== C35A5.6 – Uncharacterized protein C35A5.6, Caenorhabditis elegans ==

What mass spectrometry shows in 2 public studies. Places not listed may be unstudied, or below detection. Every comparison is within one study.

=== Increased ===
added Sip1 vs no added chaperone [soluble fraction of lysate from non-synchronized hsp-17 deletion Caenorhabditis elegans heated at 37 °C]: quantified only in plus Sip1 (n=4)
tif-1A RNAi vs control RNAi at adult day 12 [whole adult Caenorhabditis elegans worms fed E. coli HT115]: 1.8-fold (n=5)
adult day 12 vs adult day 2, both control RNAi [whole adult Caenorhabditis elegans worms fed E. coli HT115]: 2.1-fold (n=5)